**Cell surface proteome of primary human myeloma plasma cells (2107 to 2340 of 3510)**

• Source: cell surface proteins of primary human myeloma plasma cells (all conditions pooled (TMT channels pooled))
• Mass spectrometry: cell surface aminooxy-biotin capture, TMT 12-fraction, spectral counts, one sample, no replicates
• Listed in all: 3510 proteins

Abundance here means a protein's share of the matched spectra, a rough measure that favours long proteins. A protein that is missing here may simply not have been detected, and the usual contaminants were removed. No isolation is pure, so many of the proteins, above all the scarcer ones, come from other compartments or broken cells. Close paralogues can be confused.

T-cell surface glycoprotein CD4 (CD4): 110 ppm, usual location: cell membrane; Endonuclease domain-containing 1 protein (ENDOD1): 110 ppm, usual location: secreted; Protein furry homolog-like (FRYL): 110 ppm; NADH dehydrogenase [ubiquinone] iron-sulfur protein 3, mitochondrial (NDUFS3): 110 ppm, usual location: mitochondrion; Protein NipSnap homolog 2 (NIPSNAP2): 110 ppm, usual location: mitochondrion; Probable phospholipid-transporting ATPase IIB (ATP9B): 110 ppm, usual location: Golgi; Serine/threonine-protein kinase Nek9 (NEK9): 110 ppm, usual location: cytoplasm and nucleus; Aldehyde dehydrogenase family 3 member A2 (ALDH3A2): 110 ppm, usual location: microsome membrane and endoplasmic reticulum; Rho guanine nucleotide exchange factor 3 (ARHGEF3): 110 ppm, usual location: cytoplasm; Palmitoyltransferase ZDHHC18 (ZDHHC18): 110 ppm, usual location: Golgi; Toll-like receptor 10 (TLR10): 110 ppm, usual location: membrane; N-acetylneuraminate-9-phosphate synthase (NANS): 110 ppm; Mannosyl-oligosaccharide 1,2-alpha-mannosidase IC (MAN1C1): 110 ppm, usual location: Golgi; Chaperone Ric-8A (RIC8A): 110 ppm, usual location: cytoplasm and cell cortex; Complex I assembly factor TIMMDC1, mitochondrial (TIMMDC1): 110 ppm, usual location: mitochondrion; Mitochondrial thiamine pyrophosphate carrier (SLC25A19): 110 ppm, usual location: mitochondrion; 5'-nucleotidase domain-containing protein 2 (NT5DC2): 110 ppm, usual location: cytoplasm; HEAT repeat-containing protein 1 (HEATR1): 110 ppm, usual location: nucleus and nucleolus; Probable ATP-dependent RNA helicase DDX23 (DDX23): 110 ppm, usual location: nucleus and chromosome; Solute carrier organic anion transporter family member 4A1 (SLCO4A1): 110 ppm, usual location: cell membrane; Protein SAAL1 (SAAL1): 110 ppm, usual location: nucleus; Plasma alpha-L-fucosidase (FUCA2): 110 ppm, usual location: secreted.
Myb-binding protein 1A (MYBBP1A): 110 ppm, usual location: cytoplasm and nucleus; Ankyrin repeat and SAM domain-containing protein 1A (ANKS1A): 110 ppm, usual location: cytoplasm and cell projection; Acidic leucine-rich nuclear phosphoprotein 32 family member B (ANP32B): 110 ppm, usual location: nucleus and cytoplasm; DNA repair protein RAD50 (RAD50): 110 ppm, usual location: nucleus and chromosome; RUS family member 1 (RUSF1): 110 ppm, usual location: membrane; Sorting nexin-27 (SNX27): 110 ppm, usual location: early endosome membrane and cytoplasm; Trafficking protein particle complex subunit 9 (TRAPPC9): 110 ppm, usual location: Golgi and endoplasmic reticulum; Ethylmalonyl-CoA decarboxylase (ECHDC1): 110 ppm, usual location: cytoplasm and cytosol; Protein lin-7 homolog C (LIN7C): 110 ppm, usual location: cell membrane and basolateral cell membrane; Protein Niban 2 (NIBAN2): 110 ppm, usual location: cytoplasm and cytosol; Dipeptidyl peptidase 3 (DPP3): 110 ppm, usual location: cytoplasm and cytosol; Phospholipid phosphatase 2 (PLPP2): 110 ppm, usual location: membrane and cell membrane; Density-regulated protein (DENR): 110 ppm, usual location: cytoplasm; Beta-1,4-glucuronyltransferase 1 (B4GAT1): 110 ppm, usual location: Golgi; C-C chemokine receptor-like 2 (CCRL2): 110 ppm, usual location: cell membrane; DENN domain-containing protein 2D (DENND2D): 110 ppm, usual location: cytoplasm; Heterogeneous nuclear ribonucleoprotein F (HNRNPF): 110 ppm, usual location: nucleus and nucleoplasm; ERO1-like protein beta (ERO1B): 110 ppm, usual location: endoplasmic reticulum; Heterogeneous nuclear ribonucleoprotein D0 (HNRNPD): 110 ppm, usual location: nucleus and cytoplasm; Ras-related protein Rab-8A (RAB8A): 110 ppm, usual location: cell membrane and Golgi; Disheveled-associated activator of morphogenesis 1 (DAAM1): 110 ppm, usual location: cytoplasm and cytoskeleton; Endophilin-B1 (SH3GLB1): 110 ppm, usual location: cytoplasm and Golgi.
Conserved oligomeric Golgi complex subunit 6 (COG6): 110 ppm, usual location: Golgi; Phospholipid-transporting ATPase IA (ATP8A1): 110 ppm, usual location: cytoplasmic vesicle and secretory vesicle; Conserved oligomeric Golgi complex subunit 5 (COG5): 110 ppm, usual location: cytoplasm and cytosol; 26S proteasome non-ATPase regulatory subunit 13 (PSMD13): 110 ppm; Intercellular adhesion molecule 5 (ICAM5): 110 ppm, usual location: membrane; Aspartyl aminopeptidase (DNPEP): 110 ppm, usual location: cytoplasm; SUMO-activating enzyme subunit 2 (UBA2): 110 ppm, usual location: cytoplasm and nucleus; HEAT repeat-containing protein 5B (HEATR5B): 110 ppm, usual location: cytoplasm and perinuclear region; Sorting nexin-18 (SNX18): 110 ppm, usual location: endomembrane system and endosome membrane; Cytokine receptor common subunit beta (CSF2RB): 94 ppm, usual location: membrane; Antigen-presenting glycoprotein CD1d (CD1D): 94 ppm, usual location: cell membrane and basolateral cell membrane; Low affinity immunoglobulin gamma Fc region receptor III-A (FCGR3A): 94 ppm, usual location: cell membrane and secreted; Monocyte differentiation antigen CD14 (CD14): 94 ppm, usual location: cell membrane and secreted; Inter-alpha-trypsin inhibitor heavy chain H2 (ITIH2): 94 ppm, usual location: secreted; Tyrosine-protein phosphatase non-receptor type 2 (PTPN2): 94 ppm, usual location: endoplasmic reticulum and nucleus; Large ribosomal subunit protein eL24 (RPL24): 94 ppm, usual location: cytoplasm; Substance-P receptor (TACR1): 94 ppm, usual location: cell membrane; Large ribosomal subunit protein uL11 (RPL12): 94 ppm, usual location: cytoplasm; Sorcin (SRI): 94 ppm, usual location: cytoplasm and sarcoplasmic reticulum membrane; ADP-ribosylation factor-like protein 1 (ARL1): 94 ppm, usual location: Golgi and membrane; MARCKS-related protein (MARCKSL1): 94 ppm, usual location: cytoplasm and cytoskeleton; G-protein coupled receptor 15 (GPR15): 94 ppm, usual location: cell membrane.
Emerin (EMD): 94 ppm, usual location: nucleus; Interleukin-1 receptor-associated kinase 1 (IRAK1): 94 ppm, usual location: cytoplasm and nucleus; Rho GDP-dissociation inhibitor 1 (ARHGDIA): 94 ppm, usual location: cytoplasm; Eukaryotic translation initiation factor 6 (EIF6): 94 ppm, usual location: cytoplasm and nucleus; Small ribosomal subunit protein eS24 (RPS24): 94 ppm, usual location: cytoplasm and nucleus; Dynein light chain 1, cytoplasmic (DYNLL1): 94 ppm, usual location: cytoplasm and cytoskeleton; Interleukin-13 receptor subunit alpha-1 (IL13RA1): 94 ppm, usual location: membrane; Large ribosomal subunit protein P2 (RPLP2): 94 ppm; Large ribosomal subunit protein eL19 (RPL19): 94 ppm, usual location: cytoplasm; Beta-2 adrenergic receptor (ADRB2): 94 ppm, usual location: cell membrane and early endosome; Frizzled-7 (FZD7): 94 ppm, usual location: cell membrane and endosome membrane; 6-phosphogluconolactonase (PGLS): 94 ppm, usual location: cytoplasm; ER membrane protein complex subunit 8 (EMC8): 94 ppm, usual location: endoplasmic reticulum; Probable ATP-dependent RNA helicase DDX5 (DDX5): 94 ppm, usual location: nucleus and nucleolus; Heterogeneous nuclear ribonucleoprotein R (HNRNPR): 94 ppm, usual location: nucleus and microsome; Putative RNA-binding protein Luc7-like 1 (LUC7L): 94 ppm; Transportin-2 (TNPO2): 94 ppm, usual location: cytoplasm and nucleus; Phosphatidylcholine translocator ABCB4 (ABCB4): 94 ppm, usual location: cell membrane and apical cell membrane; cAMP-dependent protein kinase catalytic subunit beta (PRKACB): 94 ppm, usual location: cytoplasm and cell membrane; Poly(rC)-binding protein 2 (PCBP2): 94 ppm, usual location: nucleus and cytoplasm; Ras-related protein Rab-5B (RAB5B): 94 ppm, usual location: cell membrane and early endosome membrane; Ras-related protein Rab-1B (RAB1B): 94 ppm, usual location: cytoplasm and membrane.
Translation initiation factor eIF2B subunit epsilon (EIF2B5): 94 ppm, usual location: cytoplasm and cytosol; Mitogen-activated protein kinase 1 (MAPK1): 94 ppm, usual location: cytoplasm and cytoskeleton; Vacuolar protein sorting-associated protein 26B (VPS26B): 94 ppm, usual location: cytoplasm and membrane; Carbohydrate sulfotransferase 11 (CHST11): 94 ppm, usual location: Golgi; Chloride intracellular channel protein 4 (CLIC4): 94 ppm, usual location: cytoplasm and cytoskeleton; PDZ and LIM domain protein 1 (PDLIM1): 94 ppm, usual location: cytoplasm and cytoskeleton; Torsin-1A (TOR1A): 94 ppm, usual location: endoplasmic reticulum and nucleus; CDP-diacylglycerol--inositol 3-phosphatidyltransferase (CDIPT): 94 ppm, usual location: endoplasmic reticulum and cell membrane; Phospholipid scramblase 1 (PLSCR1): 94 ppm, usual location: cell membrane and nucleus; Intermediate conductance calcium-activated potassium channel protein 4 (KCNN4): 94 ppm, usual location: cell membrane and cell projection; Nuclear cap-binding protein subunit 1 (NCBP1): 94 ppm, usual location: nucleus and cytoplasm; Trimethyllysine dioxygenase, mitochondrial (TMLHE): 94 ppm, usual location: mitochondrion; C-terminal-binding protein 1 (CTBP1): 94 ppm, usual location: cytoplasm and nucleus; GDP-L-fucose synthase (GFUS): 94 ppm; Small ribosomal subunit protein eS27 (RPS27): 94 ppm, usual location: cytoplasm and nucleus; Adherens junction-associated protein 1 (AJAP1): 94 ppm, usual location: basolateral cell membrane and apical cell membrane; N-acetylglucosamine-1-phosphotransferase subunit gamma (GNPTG): 94 ppm, usual location: secreted and Golgi; ATPase inhibitor, mitochondrial (ATP5IF1): 94 ppm, usual location: mitochondrion; Nuclear ubiquitous casein and cyclin-dependent kinase substrate 1 (NUCKS1): 94 ppm, usual location: nucleus and chromosome; Kallikrein-6 (KLK6): 94 ppm, usual location: secreted and nucleus; CDK5 and ABL1 enzyme substrate 1 (CABLES1): 94 ppm, usual location: nucleus and cytoplasm; Insulin-like growth factor-binding protein 3 receptor (TMEM219): 94 ppm, usual location: cell membrane.
Leukocyte-associated immunoglobulin-like receptor 1 (LAIR1): 94 ppm, usual location: cell membrane; BDNF/NT-3 growth factors receptor (NTRK2): 94 ppm, usual location: cell membrane and endosome membrane; Small ribosomal subunit protein eS28 (RPS28): 94 ppm, usual location: cytoplasm and cytosol; Small ribosomal subunit protein eS26 (RPS26): 94 ppm, usual location: cytoplasm and cytosol; C-X-C chemokine receptor type 4 (CXCR4): 94 ppm, usual location: cell membrane and cell junction; Signal peptidase complex subunit 3 (SPCS3): 94 ppm, usual location: endoplasmic reticulum; Natural resistance-associated macrophage protein 2 (SLC11A2): 94 ppm, usual location: early endosome membrane and apical cell membrane; Peroxisomal biogenesis factor 19 (PEX19): 94 ppm, usual location: cytoplasm and peroxisome; RNA-binding protein FUS (FUS): 94 ppm, usual location: nucleus; Cytochrome c oxidase subunit 5A, mitochondrial (COX5A): 94 ppm, usual location: mitochondrion; Protein S100-A6 (S100A6): 94 ppm, usual location: nucleus and cytoplasm; Pantetheine hydrolase VNN2 (VNN2): 94 ppm, usual location: cell membrane; Alpha-1-acid glycoprotein 1 (ORM1): 94 ppm, usual location: secreted; Epithelial membrane protein 3 (EMP3): 94 ppm, usual location: membrane; Small cell adhesion glycoprotein (SMAGP): 94 ppm, usual location: cell membrane and cytoplasmic vesicle membrane; C-type lectin domain family 1 member B (CLEC1B): 94 ppm, usual location: membrane; Xaa-Arg dipeptidase (PM20D2): 94 ppm; Na(+)/H(+) exchange regulatory cofactor NHE-RF2 (NHERF2): 94 ppm, usual location: endomembrane system and nucleus; Long-chain-fatty-acid--CoA ligase 1 (ACSL1): 94 ppm, usual location: mitochondrion and peroxisome; Transmembrane protein 119 (TMEM119): 94 ppm, usual location: cell membrane and cytoplasm; Dol-P-Glc:Glc(2)Man(9)GlcNAc(2)-PP-Dol alpha-1,2-glucosyltransferase (ALG10): 94 ppm, usual location: endoplasmic reticulum; Sodium-dependent glucose transporter 1 (MFSD4B): 94 ppm, usual location: apical cell membrane.
ADP-ribosylation factor-like protein 6-interacting protein 4 (ARL6IP4): 94 ppm, usual location: nucleus and nucleolus; Ras-associated and pleckstrin homology domains-containing protein 1 (RAPH1): 94 ppm, usual location: cell membrane and cell projection; Arginine/serine-rich coiled-coil protein 2 (RSRC2): 94 ppm; Tetraspanin-33 (TSPAN33): 94 ppm, usual location: cell membrane and cell junction; Vitamin K epoxide reductase complex subunit 1-like protein 1 (VKORC1L1): 94 ppm, usual location: endoplasmic reticulum; NADH dehydrogenase [ubiquinone] 1 alpha subcomplex assembly factor 4 (NDUFAF4): 94 ppm, usual location: mitochondrion and membrane; Cleavage and polyadenylation specificity factor subunit 7 (CPSF7): 94 ppm, usual location: nucleus and cytoplasm; Torsin-1A-interacting protein 2 (TOR1AIP2): 94 ppm, usual location: endoplasmic reticulum and nucleus; Proton-coupled zinc antiporter SLC30A5 (SLC30A5): 94 ppm, usual location: Golgi and cytoplasmic vesicle; Osteoclast-stimulating factor 1 (OSTF1): 94 ppm, usual location: cytoplasm; Derlin-3 (DERL3): 94 ppm, usual location: endoplasmic reticulum; Cancer-related nucleoside-triphosphatase (NTPCR): 94 ppm; Toll-interacting protein (TOLLIP): 94 ppm, usual location: cytoplasm and endosome; Rab GTPase-activating protein 1-like, isoform 10 (RABGAP1L): 94 ppm; Transmembrane protein 161A (TMEM161A): 94 ppm, usual location: membrane; Chondroitin sulfate synthase 1 (CHSY1): 94 ppm, usual location: Golgi and secreted; Hereditary hemochromatosis protein (HFE): 94 ppm, usual location: cell membrane; Tyrosine-protein kinase FRK (FRK): 94 ppm, usual location: cytoplasm and nucleus; Trafficking protein particle complex subunit 10 (TRAPPC10): 94 ppm, usual location: Golgi; Mitochondrial potassium channel ATP-binding subunit (ABCB8): 94 ppm, usual location: mitochondrion; General transcription factor IIF subunit 1 (GTF2F1): 94 ppm, usual location: nucleus; Alpha-L-iduronidase (IDUA): 94 ppm, usual location: lysosome.
V-type proton ATPase subunit E 1 (ATP6V1E1): 94 ppm, usual location: apical cell membrane and cytoplasmic vesicle; Protein BUD31 homolog (BUD31): 94 ppm, usual location: nucleus; Ran GTPase-activating protein 1 (RANGAP1): 94 ppm, usual location: cytoplasm and nucleus; Phosphatidylserine synthase 1 (PTDSS1): 94 ppm, usual location: endoplasmic reticulum; Serine/threonine-protein phosphatase 2A catalytic subunit alpha isoform (PPP2CA): 94 ppm, usual location: cytoplasm and nucleus; GMP synthase [glutamine-hydrolyzing] (GMPS): 94 ppm, usual location: cytoplasm and cytosol; Hsc70-interacting protein (ST13): 94 ppm, usual location: cytoplasm; Kinetochore-associated protein 1 (KNTC1): 94 ppm, usual location: cytoplasm and nucleus; Ras-related protein Rab-27A (RAB27A): 94 ppm, usual location: membrane and melanosome; Small ribosomal subunit protein mS29 (DAP3): 94 ppm, usual location: mitochondrion; UV excision repair protein RAD23 homolog B (RAD23B): 94 ppm, usual location: nucleus and cytoplasm; Neutral amino acid transporter 9 (SLC38A9): 94 ppm, usual location: lysosome and late endosome membrane; Liprin-beta-2 (PPFIBP2): 94 ppm; FAD synthase (FLAD1): 94 ppm, usual location: mitochondrion and cytoplasm; THO complex subunit 2 (THOC2): 94 ppm, usual location: nucleus and cytoplasm; Transient receptor potential cation channel subfamily M member 4 (TRPM4): 94 ppm, usual location: cell membrane and endoplasmic reticulum; Epidermal growth factor receptor kinase substrate 8-like protein 1 (EPS8L1): 94 ppm, usual location: cytoplasm; Glycerophosphodiester phosphodiesterase domain-containing protein 5 (GDPD5): 94 ppm, usual location: endomembrane system and cytoplasm; Soluble calcium-activated nucleotidase 1 (CANT1): 94 ppm, usual location: endoplasmic reticulum and Golgi; Histone H1.10 (H1-10): 94 ppm, usual location: nucleus and chromosome; UBX domain-containing protein 4 (UBXN4): 94 ppm, usual location: endoplasmic reticulum and nucleus; Electron transfer flavoprotein-ubiquinone oxidoreductase, mitochondrial (ETFDH): 94 ppm, usual location: mitochondrion.
Glypican-1 (GPC1): 94 ppm, usual location: cell membrane and endosome; Protein disulfide isomerase CRELD1 (CRELD1): 94 ppm, usual location: membrane; F-box/LRR-repeat protein 20 (FBXL20): 94 ppm, usual location: cytoplasm; Mannose-1-phosphate guanylyltransferase regulatory subunit alpha (GMPPA): 94 ppm, usual location: cytoplasm; Melanoma inhibitory activity protein 2 (MIA2): 94 ppm, usual location: endoplasmic reticulum; Calcium uptake protein 1, mitochondrial (MICU1): 94 ppm, usual location: mitochondrion; Transforming protein RhoA (RHOA): 94 ppm, usual location: cell membrane and cytoplasm; Splicing factor U2AF 35 kDa subunit (U2AF1): 94 ppm, usual location: nucleus; Protein pelota homolog (PELO): 94 ppm, usual location: cytoplasm; Protein O-glucosyltransferase 3 (POGLUT3): 94 ppm, usual location: endoplasmic reticulum; Neuron navigator 3 (NAV3): 94 ppm, usual location: nucleus; Cytosolic phospholipase A2 delta (PLA2G4D): 94 ppm, usual location: cytoplasm and cytosol; F-BAR and double SH3 domains protein 1 (FCHSD1): 94 ppm, usual location: cytoplasm and perikaryon; Osteopetrosis-associated transmembrane protein 1 (OSTM1): 94 ppm, usual location: lysosome; Calcium-dependent secretion activator 2 (CADPS2): 94 ppm, usual location: cytoplasmic vesicle membrane and synapse; Reticulon-4 receptor-like 2 (RTN4RL2): 94 ppm, usual location: cell membrane and membrane raft; Heparan sulfate 2-O-sulfotransferase 1 (HS2ST1): 94 ppm, usual location: Golgi; Tight junction protein 1 (TJP1): 94 ppm, usual location: cell membrane and cell junction; MTOR-associated protein MEAK7 (MEAK7): 94 ppm, usual location: membrane and cytoplasm; 3-hydroxyisobutyryl-CoA hydrolase, mitochondrial (HIBCH): 94 ppm, usual location: mitochondrion; GRAM domain-containing protein 4 (GRAMD4): 94 ppm, usual location: mitochondrion and endoplasmic reticulum; Brefeldin A-inhibited guanine nucleotide-exchange protein 3 (ARFGEF3): 94 ppm, usual location: cytoplasm and cytoplasmic vesicle.
Transmembrane protein 132A (TMEM132A): 94 ppm, usual location: Golgi and endoplasmic reticulum; Thioredoxin reductase 1, cytoplasmic (TXNRD1): 94 ppm, usual location: cytoplasm and nucleus; Mitofusin-1 (MFN1): 94 ppm, usual location: mitochondrion and cytoplasm; WD repeat and FYVE domain-containing protein 1 (WDFY1): 94 ppm, usual location: early endosome; Hyccin 2 (HYCC2): 94 ppm, usual location: cytoplasm and cytosol; 5'-3' exoribonuclease 1 (XRN1): 94 ppm, usual location: cytoplasm; Leucine-rich repeat-containing protein 47 (LRRC47): 94 ppm; Procollagen galactosyltransferase 1 (COLGALT1): 94 ppm, usual location: endoplasmic reticulum; Probable E3 ubiquitin-protein ligase HERC1 (HERC1): 94 ppm, usual location: membrane and cytoplasm; Prostaglandin E synthase 3 (PTGES3): 94 ppm, usual location: cytoplasm; Translocating chain-associated membrane protein 2 (TRAM2): 94 ppm, usual location: membrane; Spliceosome associated factor 3, U4/U6 recycling protein (SART3): 94 ppm, usual location: nucleus and nucleoplasm; Phosphatidate phosphatase LPIN1 (LPIN1): 94 ppm, usual location: cytoplasm and cytosol; Bridge-like lipid transfer protein family member 2 (BLTP2): 94 ppm, usual location: cell membrane and endoplasmic reticulum; Peptidyl-prolyl cis-trans isomerase FKBP8 (FKBP8): 94 ppm, usual location: mitochondrion; Translation initiation factor eIF2B subunit alpha (EIF2B1): 94 ppm, usual location: cytoplasm and cytosol; TAR DNA-binding protein 43 (TARDBP): 94 ppm, usual location: nucleus and cytoplasm; Galectin-3-binding protein (LGALS3BP): 94 ppm, usual location: secreted and extracellular space; Sperm-associated antigen 1 (SPAG1): 94 ppm, usual location: cytoplasm and dynein axonemal particle; Apolipoprotein L2 (APOL2): 94 ppm, usual location: cytoplasm; Man(5)GlcNAc(2)-PP-dolichol translocation protein RFT1 (RFT1): 94 ppm, usual location: endoplasmic reticulum; Threonine--tRNA ligase, mitochondrial (TARS2): 94 ppm, usual location: mitochondrion.
rRNA 2'-O-methyltransferase fibrillarin (FBL): 94 ppm, usual location: nucleus and nucleolus; Antithrombin-III (SERPINC1): 94 ppm, usual location: secreted and extracellular space; Plasma protease C1 inhibitor (SERPING1): 94 ppm, usual location: secreted; Heterogeneous nuclear ribonucleoproteins C1/C2 (HNRNPC): 94 ppm, usual location: nucleus; Heme oxygenase 1 (HMOX1): 94 ppm, usual location: endoplasmic reticulum; Dihydrolipoyllysine-residue acetyltransferase component of pyruvate dehydrogenase complex, mitochondrial (DLAT): 94 ppm, usual location: mitochondrion; Translationally-controlled tumor protein (TPT1): 94 ppm, usual location: cytoplasm; Endoglin (ENG): 94 ppm, usual location: cell membrane; E3 ubiquitin-protein ligase TRIM21 (TRIM21): 94 ppm, usual location: cytoplasm and cytoplasmic vesicle; Alpha-1-acid glycoprotein 2 (ORM2): 94 ppm, usual location: secreted; V-type proton ATPase subunit B, brain isoform (ATP6V1B2): 94 ppm, usual location: apical cell membrane and melanosome; Fibroblast growth factor receptor 4 (FGFR4): 94 ppm, usual location: cell membrane and endosome; Structural maintenance of chromosomes protein 2 (SMC2): 94 ppm, usual location: nucleus and cytoplasm; Interleukin-3 receptor subunit alpha (IL3RA): 94 ppm, usual location: cell membrane.